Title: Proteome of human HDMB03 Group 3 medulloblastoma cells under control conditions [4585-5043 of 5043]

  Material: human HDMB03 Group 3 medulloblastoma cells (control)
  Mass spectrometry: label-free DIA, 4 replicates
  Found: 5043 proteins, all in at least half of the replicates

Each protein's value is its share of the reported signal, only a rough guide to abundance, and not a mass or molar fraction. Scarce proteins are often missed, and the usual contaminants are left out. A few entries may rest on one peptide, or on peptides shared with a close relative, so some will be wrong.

TCF4 [P15884]: 8.2 ppm, found in 3 of 4; NBEAL2 [Q6ZNJ1]: 8.2 ppm; ARID3A [Q99856]: 8.1 ppm; NUF2 [Q9BZD4]: 8.1 ppm; SAMD4B [Q5PRF9]: 8.1 ppm; MTMR6 [Q9Y217]: 8.1 ppm; SKA1 [Q96BD8]: 8.1 ppm; RASA1 [P20936]: 8.1 ppm; USP42 [Q9H9J4]: 8.1 ppm.
RAB12 [Q6IQ22]: 8.1 ppm; ZNF362 [Q5T0B9]: 8.1 ppm, found in 3 of 4; EYA3 [Q99504]: 8.1 ppm; TECPR1 [Q7Z6L1]: 8.1 ppm; UBN1 [Q9NPG3]: 8 ppm, found in 3 of 4; WFS1 [O76024]: 8 ppm, found in 3 of 4; ZNF574 [Q6ZN55]: 8 ppm; RAB5IF [Q9BUV8]: 8 ppm; FMN2 [Q9NZ56]: 8 ppm.
WDR41 [Q9HAD4]: 7.9 ppm; SFT2D3 [Q587I9]: 7.9 ppm; TYW1B/TYW1 [Q6NUM6]: 7.9 ppm, found in 3 of 4; MBTD1/L3MBTL2 [Q05BQ5]: 7.9 ppm, found in 3 of 4; OXNAD1 [Q96HP4]: 7.9 ppm; MNAT1 [P51948]: 7.8 ppm; EZH2 [Q15910]: 7.8 ppm; ZNF451 [Q9Y4E5]: 7.8 ppm; SREK1IP1 [Q8N9Q2]: 7.8 ppm, found in 3 of 4.
RBM4B [Q9BQ04]: 7.8 ppm, found in 3 of 4; SWAP70 [Q9UH65]: 7.8 ppm, found in 2 of 4; LRRC41 [Q15345]: 7.7 ppm; NME6 [O75414]: 7.7 ppm; SETMAR [Q53H47]: 7.7 ppm, found in 3 of 4; RNF213 [Q63HN8]: 7.7 ppm, found in 2 of 4; ACACB [O00763]: 7.7 ppm, found in 2 of 4; ZNF740 [Q8NDX6]: 7.7 ppm; TSEN34 [Q9BSV6]: 7.7 ppm.
CDC42EP3 [Q9UKI2]: 7.7 ppm; MIS18A [Q9NYP9]: 7.7 ppm; GRIPAP1 [Q4V328]: 7.7 ppm; CAMSAP2 [Q08AD1]: 7.7 ppm; PDZD11 [Q5EBL8]: 7.7 ppm; RP9 [Q8TA86]: 7.6 ppm, found in 3 of 4; GIGYF1 [O75420]: 7.6 ppm; AP3S2 [P59780]: 7.6 ppm; NFKBIE [O00221]: 7.6 ppm, found in 3 of 4.
FAM107B [Q9H098]: 7.6 ppm; ZFTRAF1 [P0DTL6]: 7.5 ppm; RABAC1 [Q9UI14]: 7.5 ppm; NCOR1 [O75376]: 7.5 ppm; TSPAN9 [O75954]: 7.5 ppm; PPIC [P45877]: 7.5 ppm; CENPQ [Q7L2Z9]: 7.5 ppm; TMEM237 [Q96Q45]: 7.5 ppm, found in 3 of 4; MVK [Q03426]: 7.5 ppm.
TXNIP [Q9H3M7]: 7.5 ppm, found in 3 of 4; MEAK7 [Q6P9B6]: 7.4 ppm; SENP6 [Q9GZR1]: 7.4 ppm; ECE1 [P42892]: 7.4 ppm; SPTLC2 [O15270]: 7.4 ppm; TFDP1 [Q14186]: 7.3 ppm, found in 3 of 4; C16orf87 [Q6PH81]: 7.3 ppm; BCKDK [O14874]: 7.3 ppm; RILPL1 [Q5EBL4]: 7.3 ppm.
ANGPTL2 [Q9UKU9]: 7.3 ppm; SCFD2 [Q8WU76]: 7.3 ppm; PSMC3IP [Q9P2W1]: 7.3 ppm, found in 3 of 4; DENND4A [Q7Z401]: 7.3 ppm; HMG20B [Q9P0W2]: 7.3 ppm; SSTR2 [P30874]: 7.2 ppm; FDX2 [Q6P4F2]: 7.2 ppm; DDA1 [Q9BW61]: 7.2 ppm, found in 2 of 4; LPCAT2 [Q7L5N7]: 7.2 ppm.
CRELD1 [Q96HD1]: 7.2 ppm, found in 3 of 4; MTERF4 [Q7Z6M4]: 7.2 ppm; KDM5A [P29375]: 7.2 ppm, found in 3 of 4; ACSF3 [Q4G176]: 7.2 ppm; PKN1 [Q16512]: 7.2 ppm; MLLT10 [P55197]: 7.2 ppm, found in 3 of 4; TMEM120B [A0PK00]: 7.1 ppm; EML3 [Q32P44]: 7.1 ppm; VCPIP1 [Q96JH7]: 7.1 ppm.
PNKP [Q96T60]: 7.1 ppm; ZNF318 [Q5VUA4]: 7.1 ppm; MPI [P34949]: 7.1 ppm; MEA1 [Q16626]: 7.1 ppm, found in 3 of 4; SUMF1 [Q8NBK3]: 7 ppm; GLCCI1 [Q86VQ1]: 7 ppm; MRC2 [Q9UBG0]: 7 ppm; ANKRD27 [Q96NW4]: 7 ppm; CERT1 [Q9Y5P4]: 7 ppm.
ZNF771 [Q7L3S4]: 7 ppm; SIX1/SIX2 [Q15475]: 7 ppm; NEO1 [Q92859]: 7 ppm; NR2F6 [P10588]: 7 ppm, found in 3 of 4; CRTC2 [Q53ET0]: 6.9 ppm; PLPPR4 [Q7Z2D5]: 6.9 ppm; ZNF106 [Q9H2Y7]: 6.9 ppm; PSRC1 [Q6PGN9]: 6.9 ppm; SMAP [O00193]: 6.8 ppm.
INA [Q16352]: 6.8 ppm; MTSS2 [Q765P7]: 6.8 ppm, found in 3 of 4; TTC38 [Q5R3I4]: 6.8 ppm; ARV1 [Q9H2C2]: 6.8 ppm; PHKB [Q93100]: 6.8 ppm; DTNBP1 [Q96EV8]: 6.7 ppm; RRAS2 [P62070]: 6.7 ppm; TYW3 [Q6IPR3]: 6.7 ppm; PCM1 [Q15154]: 6.7 ppm, found in 3 of 4.
NKX2-5 [P52952]: 6.7 ppm, found in 3 of 4; ZHX3 [Q9H4I2]: 6.7 ppm, found in 3 of 4; BNIP3 [Q12983]: 6.6 ppm, found in 3 of 4; SEC24A [O95486]: 6.6 ppm; TRPV4 [Q9HBA0]: 6.6 ppm; GDPD1 [Q8N9F7]: 6.6 ppm; APTX [Q7Z2E3]: 6.6 ppm; TRAPPC5 [Q8IUR0]: 6.6 ppm; ATP12A [P54707]: 6.6 ppm.
ARHGEF12 [Q9NZN5]: 6.6 ppm; DHRS11 [Q6UWP2]: 6.6 ppm; IPMK [Q8NFU5]: 6.6 ppm; PVR [P15151]: 6.6 ppm; ATAD2B [Q9ULI0]: 6.5 ppm, found in 3 of 4; CLK2 [P49760]: 6.5 ppm; ZFAND5 [O76080]: 6.5 ppm; EPC1 [Q9H2F5]: 6.5 ppm; LMTK2 [Q8IWU2]: 6.5 ppm.
RBP3 [P10745]: 6.4 ppm; AAGAB [Q6PD74]: 6.4 ppm, found in 2 of 4; MXRA5 [Q9NR99]: 6.4 ppm; TGS1 [Q96RS0]: 6.4 ppm; WBP4 [O75554]: 6.4 ppm, found in 2 of 4; LRFN1 [Q9P244]: 6.4 ppm; MAEA [Q7L5Y9]: 6.3 ppm; TXNDC15 [Q96J42]: 6.3 ppm; PTPN13 [Q12923]: 6.3 ppm.
QSER1 [Q2KHR3]: 6.3 ppm; CNRIP1 [Q96F85]: 6.3 ppm; CENPH [Q9H3R5]: 6.3 ppm; TADA2B [Q86TJ2]: 6.3 ppm; EXOC7 [Q9UPT5]: 6.3 ppm; PSMG4 [Q5JS54]: 6.3 ppm; ABCA5 [Q8WWZ7]: 6.3 ppm; TYSND1 [Q2T9J0]: 6.3 ppm; SSBP2 [P81877]: 6.2 ppm, found in 2 of 4.
HSPG2 [P98160]: 6.2 ppm; ZNF629 [Q9UEG4]: 6.2 ppm; SASH1 [O94885]: 6.2 ppm; TAF8 [Q7Z7C8]: 6.2 ppm; NOTCH2 [Q04721]: 6.2 ppm, found in 3 of 4; ZGPAT [Q8N5A5]: 6.2 ppm; PYURF [Q96I23]: 6.1 ppm; TRERF1 [Q96PN7]: 6.1 ppm; GEN1 [Q17RS7]: 6.1 ppm.
MAN2A1 [Q16706]: 6.1 ppm, found in 3 of 4; TAF7 [Q15545]: 6.1 ppm; FAM234A [Q9H0X4]: 6.1 ppm; ESS2 [Q96DF8]: 6.1 ppm; CC2D1A [Q6P1N0]: 6 ppm; HOOK3 [Q86VS8]: 6 ppm; HJURP [Q8NCD3]: 6 ppm; AKAP13 [Q12802]: 6 ppm; ZFX [P17010]: 6 ppm, found in 3 of 4.
ZNF732/ZNF735/ZNF43/… [B4DXR9]: 6 ppm; CECR2 [Q9BXF3]: 5.9 ppm, found in 3 of 4; MALSU1 [Q96EH3]: 5.9 ppm, found in 3 of 4; AVL9 [Q8NBF6]: 5.9 ppm; KANSL3 [Q9P2N6]: 5.9 ppm; EHHADH [Q08426]: 5.9 ppm; TRAPPC11 [Q7Z392]: 5.9 ppm; COMMD1 [Q8N668]: 5.9 ppm; RELCH [Q9P260]: 5.9 ppm.
TRAFD1 [O14545]: 5.8 ppm; KCMF1 [Q9P0J7]: 5.8 ppm; GID8 [Q9NWU2]: 5.8 ppm, found in 3 of 4; ATF7 [P17544]: 5.8 ppm; MELK [Q14680]: 5.8 ppm; SDCBP [O00560]: 5.8 ppm; MCRIP2 [Q9BUT9]: 5.8 ppm; TBC1D10B [Q4KMP7]: 5.8 ppm; ZDHHC5 [Q9C0B5]: 5.8 ppm.
MAU2 [Q9Y6X3]: 5.7 ppm, found in 2 of 4; TJAP1 [Q5JTD0]: 5.7 ppm, found in 3 of 4; VPS26B [Q4G0F5]: 5.7 ppm; SMAD1 [Q15797]: 5.7 ppm; KIF20A [O95235]: 5.7 ppm; CRACR2A [Q9BSW2]: 5.7 ppm, found in 3 of 4; ATG13 [O75143]: 5.7 ppm, found in 3 of 4; STK33 [Q9BYT3]: 5.7 ppm; DNAJC12 [Q9UKB3]: 5.7 ppm.
BRK1 [Q8WUW1]: 5.6 ppm; CAND2 [O75155]: 5.6 ppm; ESCO2 [Q56NI9]: 5.6 ppm; POLR3K [Q9Y2Y1]: 5.6 ppm; ZNF219 [Q9P2Y4]: 5.6 ppm, found in 3 of 4; TEFM [Q96QE5]: 5.6 ppm; ATF6 [P18850]: 5.6 ppm, found in 3 of 4; LGALS3 [P17931]: 5.6 ppm, found in 3 of 4; NEBL [O76041]: 5.6 ppm.
LCMT1 [Q9UIC8]: 5.6 ppm; UNC119 [Q13432]: 5.5 ppm, found in 3 of 4; ACSL6 [Q9UKU0]: 5.5 ppm; SHCBP1 [Q8NEM2]: 5.5 ppm; SIPA1L3 [O60292]: 5.5 ppm; LIN28B [Q6ZN17]: 5.5 ppm, found in 3 of 4; ZNF644 [Q9H582]: 5.4 ppm; KLF13 [Q9Y2Y9]: 5.4 ppm; ADCK2 [Q7Z695]: 5.4 ppm.
SLC25A32 [Q9H2D1]: 5.4 ppm; NFRKB [Q6P4R8]: 5.4 ppm; GTF2H3 [Q13889]: 5.4 ppm; ZHX1 [Q9UKY1]: 5.3 ppm, found in 3 of 4; RFX1 [P22670]: 5.3 ppm, found in 3 of 4; SETX [Q7Z333]: 5.3 ppm, found in 3 of 4; UCKL1 [Q9NWZ5]: 5.3 ppm; INHBE [P58166]: 5.3 ppm; MGA [Q8IWI9]: 5.3 ppm.
HLA-C [P10321]: 5.2 ppm, found in 3 of 4; PARS2 [Q7L3T8]: 5.2 ppm, found in 3 of 4; MRTFB [Q9ULH7]: 5.2 ppm, found in 3 of 4; KRTCAP2 [Q8N6L1]: 5.2 ppm; JCAD [Q9P266]: 5.2 ppm; RALBP1 [Q15311]: 5.2 ppm, found in 3 of 4; YTHDF1 [Q9BYJ9]: 5.1 ppm, found in 2 of 4; TRIM4 [Q9C037]: 5.1 ppm, found in 3 of 4; EFNB1 [P98172]: 5.1 ppm.
GSTM2 [P28161]: 5 ppm, found in 3 of 4; TDRD3 [Q9H7E2]: 5 ppm; PXDC1 [Q5TGL8]: 5 ppm; KCTD3 [Q9Y597]: 5 ppm; ISCA2 [Q86U28]: 5 ppm; CLCN7 [P51798]: 5 ppm, found in 3 of 4; EML2 [O95834]: 5 ppm, found in 3 of 4; MED11 [Q9P086]: 5 ppm, found in 3 of 4; ABHD11 [Q8NFV4]: 4.9 ppm.
HEATR5B [Q9P2D3]: 4.9 ppm; RECQL5 [O94762]: 4.9 ppm; RETREG2 [Q8NC44]: 4.9 ppm; KLHL9/KLHL13 [Q9P2J3]: 4.9 ppm, found in 3 of 4; BAD [Q92934]: 4.8 ppm; PDPR [Q8NCN5]: 4.8 ppm, found in 2 of 4; COG3 [Q96JB2]: 4.8 ppm; NPL [Q9BXD5]: 4.8 ppm; LIMD1 [Q9UGP4]: 4.8 ppm, found in 3 of 4.
EHBP1 [Q8NDI1]: 4.8 ppm, found in 3 of 4; CNOT6L/CNOT6 [Q96LI5]: 4.8 ppm; OSBPL11 [Q9BXB4]: 4.7 ppm, found in 3 of 4; NCKAP1 [Q9Y2A7]: 4.7 ppm, found in 2 of 4; ETV3 [P41162]: 4.7 ppm; SV2A [Q7L0J3]: 4.7 ppm; DTL [Q9NZJ0]: 4.7 ppm; CASC3 [O15234]: 4.7 ppm; PARG [Q86W56]: 4.7 ppm.
DYRK1A/DYRK1B [Q13627]: 4.7 ppm, found in 2 of 4; IKBKG [Q9Y6K9]: 4.7 ppm; ELL [P55199]: 4.7 ppm; NKIRAS1 [Q9NYS0]: 4.6 ppm, found in 3 of 4; MRPS21 [P82921]: 4.6 ppm, found in 2 of 4; EVL [Q9UI08]: 4.6 ppm, found in 3 of 4; GALK2 [Q01415]: 4.6 ppm; RAB23 [Q9ULC3]: 4.5 ppm; HOXC4 [P09017]: 4.5 ppm.
SUV39H2 [Q9H5I1]: 4.5 ppm; TMPPE [Q6ZT21]: 4.5 ppm, found in 2 of 4; PHKA1 [P46020]: 4.5 ppm; TCTN3 [Q6NUS6]: 4.5 ppm; OLFM2 [O95897]: 4.5 ppm, found in 2 of 4; ZNF511 [Q8NB15]: 4.5 ppm; RCCD1 [A6NED2]: 4.5 ppm, found in 3 of 4; AGRN [O00468]: 4.5 ppm; RPUSD4 [Q96CM3]: 4.5 ppm.
B4GAT1 [O43505]: 4.5 ppm, found in 3 of 4; PDPN [Q86YL7]: 4.4 ppm, found in 2 of 4; ANO6 [Q4KMQ2]: 4.4 ppm; H3-3A [P84243]: 4.4 ppm; TAB2 [Q9NYJ8]: 4.4 ppm; METTL17 [Q9H7H0]: 4.3 ppm; OARD1 [Q9Y530]: 4.3 ppm, found in 2 of 4; ZNF592 [Q92610]: 4.3 ppm; DGAT1 [O75907]: 4.3 ppm.
KDM4C [Q9H3R0]: 4.3 ppm; SLC1A2 [P43004]: 4.3 ppm, found in 2 of 4; CREBBP [Q92793]: 4.3 ppm, found in 3 of 4; GON7 [Q9BXV9]: 4.2 ppm; VGLL4 [Q14135]: 4.2 ppm, found in 3 of 4; ZNF664 [Q8N3J9]: 4.2 ppm; SLC12A9 [Q9BXP2]: 4.2 ppm, found in 3 of 4; RMI1 [Q9H9A7]: 4.2 ppm, found in 3 of 4; ADAM17 [P78536]: 4.1 ppm.
STXBP4 [Q6ZWJ1]: 4.1 ppm, found in 3 of 4; RAB11FIP5 [Q9BXF6]: 4.1 ppm; HS1BP3 [Q53T59]: 4.1 ppm, found in 2 of 4; PDE8A [O60658]: 4 ppm; USP28 [Q96RU2]: 4 ppm; FBXO30 [Q8TB52]: 4 ppm, found in 2 of 4; SETDB1 [Q15047]: 4 ppm; CD9 [P21926]: 4 ppm, found in 3 of 4; NAXD [Q8IW45]: 4 ppm.
RAI1 [Q7Z5J4]: 4 ppm; CDC34 [P49427]: 4 ppm; WDR6 [Q9NNW5]: 4 ppm; FAM169A [Q9Y6X4]: 4 ppm; INSR [P06213]: 3.9 ppm; ZC3H6 [P61129]: 3.9 ppm, found in 2 of 4; KDM3A [Q9Y4C1]: 3.9 ppm; ORC6 [Q9Y5N6]: 3.9 ppm, found in 3 of 4; CGREF1 [Q99674]: 3.9 ppm.
ZNF770 [Q6IQ21]: 3.9 ppm; SLC29A2 [Q14542]: 3.9 ppm; KCTD5 [Q9NXV2]: 3.8 ppm, found in 3 of 4; R3HDM1 [Q15032]: 3.8 ppm; RNF170 [Q96K19]: 3.8 ppm; NMT2 [O60551]: 3.8 ppm, found in 3 of 4; TOPBP1 [Q92547]: 3.8 ppm; GBA2 [Q9HCG7]: 3.8 ppm, found in 3 of 4; DHRS13 [Q6UX07]: 3.8 ppm, found in 2 of 4.
ZNF580 [Q9UK33]: 3.7 ppm, found in 2 of 4; CFHR5 [Q9BXR6]: 3.7 ppm; OSTF1 [Q92882]: 3.7 ppm; CD276 [Q5ZPR3]: 3.7 ppm, found in 2 of 4; MYCBP2 [O75592]: 3.7 ppm, found in 3 of 4; RFTN1 [Q14699]: 3.7 ppm; CXorf38 [Q8TB03]: 3.7 ppm; CCDC15 [Q0P6D6]: 3.6 ppm; SS18L1 [O75177]: 3.6 ppm.
PSEN1 [P49768]: 3.5 ppm, found in 3 of 4; SMAD3 [P84022]: 3.5 ppm, found in 2 of 4; PANK2 [Q9BZ23]: 3.5 ppm, found in 3 of 4; SLC35E1 [Q96K37]: 3.5 ppm, found in 3 of 4; CDC45 [O75419]: 3.5 ppm, found in 2 of 4; SNX30 [Q5VWJ9]: 3.4 ppm, found in 3 of 4; NMNAT1 [Q9HAN9]: 3.4 ppm, found in 3 of 4; TSC22D1 [Q15714]: 3.4 ppm; HDAC4 [P56524]: 3.4 ppm.
MLLT6 [P55198]: 3.4 ppm, found in 3 of 4; ZHX2 [Q9Y6X8]: 3.4 ppm; GPT/GPT2 [P24298]: 3.4 ppm, found in 3 of 4; ELMO2 [Q96JJ3]: 3.4 ppm, found in 3 of 4; HMGXB4 [Q9UGU5]: 3.4 ppm, found in 2 of 4; KIF3B [O15066]: 3.4 ppm; POGLUT3 [Q7Z4H8]: 3.4 ppm, found in 3 of 4; PDE1C [Q14123]: 3.3 ppm; SP2 [Q02086]: 3.3 ppm.
RPAIN [Q86UA6]: 3.3 ppm; SPIN2A/SPIN2B [Q99865]: 3.2 ppm, found in 2 of 4; ZBTB33 [Q86T24]: 3.2 ppm, found in 3 of 4; BRAP [Q7Z569]: 3.2 ppm, found in 3 of 4; DAB2IP [Q5VWQ8]: 3.2 ppm; PCBP3 [P57721]: 3.2 ppm, found in 2 of 4; CEP41 [Q9BYV8]: 3.1 ppm; GLDC [P23378]: 3.1 ppm, found in 3 of 4; PIGW [Q7Z7B1]: 3.1 ppm, found in 2 of 4.
ADIPOR1 [Q96A54]: 3.1 ppm; GPAT4 [Q86UL3]: 3.1 ppm, found in 2 of 4; SREBF2 [Q12772]: 3 ppm, found in 3 of 4; PEX11B [O96011]: 3 ppm, found in 2 of 4; WRAP73 [Q9P2S5]: 3 ppm, found in 2 of 4; POLR3H [Q9Y535]: 3 ppm, found in 3 of 4; PHF2 [O75151]: 3 ppm, found in 3 of 4; NUB1 [Q9Y5A7]: 3 ppm; ERLEC1 [Q96DZ1]: 3 ppm, found in 3 of 4.
CORO2B [Q9UQ03]: 3 ppm, found in 3 of 4; DSN1 [Q9H410]: 3 ppm, found in 2 of 4; DNMBP [Q6XZF7]: 2.9 ppm; SYF2 [O95926]: 2.9 ppm, found in 2 of 4; ANKFY1 [Q9P2R3]: 2.9 ppm; CNOT4 [O95628]: 2.9 ppm, found in 2 of 4; KMT2A [Q03164]: 2.9 ppm; MRPL55 [Q7Z7F7]: 2.9 ppm, found in 3 of 4; VEZT [Q9HBM0]: 2.8 ppm.
ZNF668 [Q96K58]: 2.8 ppm, found in 3 of 4; RNF138 [Q8WVD3]: 2.8 ppm, found in 3 of 4; GLUL [P15104]: 2.7 ppm; SRCAP [Q6ZRS2]: 2.7 ppm; CRIP2 [P52943]: 2.7 ppm, found in 3 of 4; SGPP1 [Q9BX95]: 2.7 ppm; MTG2 [Q9H4K7]: 2.7 ppm, found in 3 of 4; H3C15 [Q71DI3]: 2.7 ppm; RASSF8 [Q8NHQ8]: 2.6 ppm.
EAPP [Q56P03]: 2.5 ppm; RICTOR [Q6R327]: 2.5 ppm, found in 3 of 4; TTC28 [Q96AY4]: 2.5 ppm, found in 3 of 4; PWWP2A [Q96N64]: 2.5 ppm, found in 2 of 4; GKAP1 [Q5VSY0]: 2.5 ppm; SEC23A [Q15436]: 2.4 ppm, found in 2 of 4; PAK1 [Q13153]: 2.4 ppm, found in 3 of 4; S100A16 [Q96FQ6]: 2.4 ppm, found in 3 of 4; MCC [P23508]: 2.4 ppm, found in 3 of 4.
DNAAF2 [Q9NVR5]: 2.4 ppm; EPS8 [Q12929]: 2.3 ppm, found in 3 of 4; PRKAA2 [P54646]: 2.3 ppm, found in 3 of 4; ZNF8 [P17098]: 2.3 ppm; REEP1 [Q9H902]: 2.3 ppm, found in 2 of 4; TNRC6C [Q9HCJ0]: 2.3 ppm, found in 3 of 4; DTD2 [Q96FN9]: 2.3 ppm, found in 2 of 4; CCHCR1 [Q8TD31]: 2.3 ppm, found in 3 of 4; SLC25A33 [Q9BSK2]: 2.3 ppm, found in 2 of 4.
ZFP64 [Q9NTW7]: 2.2 ppm; RAB26 [Q9ULW5]: 2.2 ppm, found in 2 of 4; TMEM131 [Q92545]: 2.2 ppm, found in 3 of 4; ASB3 [Q9Y575]: 2.2 ppm, found in 3 of 4; THAP4 [Q8WY91]: 2.2 ppm, found in 3 of 4; PHF12 [Q96QT6]: 2.2 ppm; NAPB [Q9H115]: 2.2 ppm, found in 2 of 4; PHLDA3 [Q9Y5J5]: 2.1 ppm, found in 3 of 4; MAFG [O15525]: 2.1 ppm, found in 2 of 4.
HINT3 [Q9NQE9]: 2.1 ppm, found in 3 of 4; PI4K2A [Q9BTU6]: 2.1 ppm, found in 2 of 4; ZNF48 [Q96MX3]: 2.1 ppm; DDHD2 [O94830]: 2 ppm, found in 3 of 4; CRADD [P78560]: 1.9 ppm, found in 2 of 4; PRR14L [Q5THK1]: 1.9 ppm; DYNC2I2 [Q96EX3]: 1.9 ppm, found in 2 of 4; VHL [P40337]: 1.8 ppm, found in 2 of 4; TADA3 [O75528]: 1.8 ppm, found in 2 of 4.
GOLGA4 [Q13439]: 1.8 ppm, found in 2 of 4; SEC61G [P60059]: 1.8 ppm, found in 3 of 4; ITSN1 [Q15811]: 1.8 ppm, found in 2 of 4; ACAP2 [Q15057]: 1.7 ppm, found in 3 of 4; FBXO21 [O94952]: 1.7 ppm, found in 2 of 4; MAGED1 [Q9Y5V3]: 1.7 ppm; CETN3 [O15182]: 1.7 ppm, found in 2 of 4; FOXC1 [Q12948]: 1.6 ppm, found in 2 of 4; SCRN3 [Q0VDG4]: 1.5 ppm, found in 2 of 4.
ZBTB11 [O95625]: 1.5 ppm; PPM1D [O15297]: 1.5 ppm, found in 2 of 4; DYNLL1 [P63167]: 1.4 ppm; TRO [Q12816]: 1.4 ppm; PRDM2 [Q13029]: 1.4 ppm, found in 3 of 4; RFX5 [P48382]: 1.4 ppm, found in 2 of 4; GGT5 [P36269]: 1.3 ppm, found in 2 of 4; PRNP [P04156]: 1.3 ppm, found in 2 of 4; FBXO38 [Q6PIJ6]: 1.3 ppm, found in 2 of 4.
RCBTB1 [Q8NDN9]: 1.3 ppm, found in 3 of 4; RFXAP [O00287]: 1.2 ppm, found in 3 of 4; SMARCAL1 [Q9NZC9]: 1.2 ppm, found in 2 of 4; SDC2 [P34741]: 1.2 ppm, found in 2 of 4; ZNF84 [P51523]: 1.2 ppm, found in 3 of 4; RAD54L2 [Q9Y4B4]: 1.1 ppm; RAPH1 [Q70E73]: 1.1 ppm, found in 2 of 4; AMFR [Q9UKV5]: 1 ppm, found in 2 of 4; SOX4 [Q06945]: 1 ppm, found in 2 of 4.
ADCY9 [O60503]: 1 ppm, found in 3 of 4; ZDHHC22 [Q8N966]: 0.98 ppm, found in 2 of 4; GLP2R [O95838]: 0.97 ppm, found in 3 of 4; PKIA [P61925]: 0.97 ppm; EIF1AX [P47813]: 0.92 ppm, found in 2 of 4; ZNF672 [Q499Z4]: 0.92 ppm, found in 2 of 4; PTPRK [Q15262]: 0.85 ppm, found in 2 of 4; KIDINS220 [Q9ULH0]: 0.83 ppm, found in 2 of 4; CXXC5 [Q7LFL8]: 0.78 ppm, found in 3 of 4.
SOX13 [Q9UN79]: 0.69 ppm, found in 2 of 4; F8A1 [P23610]: 0.67 ppm, found in 2 of 4; ZNF329/ZNF557 [Q86UD4]: 0.65 ppm, found in 2 of 4; FGF18 [O76093]: 0.59 ppm, found in 2 of 4; TMEM132A [Q24JP5]: 0.51 ppm, found in 2 of 4; RLF [Q13129]: 0.45 ppm, found in 2 of 4; NDUFAF8 [A1L188]: 0.38 ppm, found in 2 of 4; SDK2 [Q58EX2]: 0.2 ppm, found in 2 of 4; HOMEZ [Q8IX15]: 0.2 ppm, found in 2 of 4.